# CHLRE_12g556100v5 – RNA-polymerase II-associated protein 3-like C-terminal domain-containing protein in Chlamydomonas reinhardtii

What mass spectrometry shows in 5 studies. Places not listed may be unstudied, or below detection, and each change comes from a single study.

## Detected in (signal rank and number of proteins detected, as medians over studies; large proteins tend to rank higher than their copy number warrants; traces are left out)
cultured cells; #1900 of 6200 (4 studies, 1100 to 3200)

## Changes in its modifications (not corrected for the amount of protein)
S406 phosphorylation (CHLRE_12g556100v5): PetD ΔN vs wild type — Chlamydomonas reinhardtii cells — 2× higher (n=4)
S448 phosphorylation (CHLRE_12g556100v5): PetD ΔN vs wild type — Chlamydomonas reinhardtii cells — 1.5× lower (n=4)
S665 phosphorylation (CHLRE_12g556100v5): PetD ΔN vs wild type — Chlamydomonas reinhardtii cells — 2.4× higher (n=4)